Title: Bacillus subtilis rsmB (Probable ribosomal RNA small subunit methyltransferase B)

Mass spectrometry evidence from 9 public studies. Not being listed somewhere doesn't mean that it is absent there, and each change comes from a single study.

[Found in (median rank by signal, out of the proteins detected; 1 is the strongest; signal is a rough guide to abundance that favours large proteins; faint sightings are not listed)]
pellicle biofilm: #770 of 2500 (1 study)
cultured cells: #650 of 1700 (6 studies, 250 to 930)
spores: #640 of 1500 (2 studies, 440 to 840)

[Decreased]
Bacillus subtilis cultures grown in LB medium at 37 °C | 60 min at 54 °C vs before heat shock, wild type | 2.2× (n=3)
Bacillus subtilis cultures grown in LB medium at 37 °C | 60 min at 54 °C vs before heat shock, ymcA deletion | 2.1× (n=3)